## Phenylacetyl-CoA ligase (RHTO_05404) in Rhodotorula toruloides [M7WF31]

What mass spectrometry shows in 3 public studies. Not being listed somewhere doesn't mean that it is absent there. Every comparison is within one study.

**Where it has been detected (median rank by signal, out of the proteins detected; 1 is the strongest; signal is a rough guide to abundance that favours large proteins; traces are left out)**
- cultured cells — rank 1100 of 2600 (2 studies, 730 to 1400)

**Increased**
- Rhodotorula toruloides CBS 14 cells grown in batch bioreactor cultures under nitrogen limitation; xylose vs glucose as sole carbon source: 2.1x (n=3)

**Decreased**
- Rhodotorula toruloides cells grown on xylose in batch bioreactors; adapted strain with 20 mmol/L H2O2 (171 h) vs parental strain without H2O2 (168 h), both in late stationary phase: 1.8x (n=3)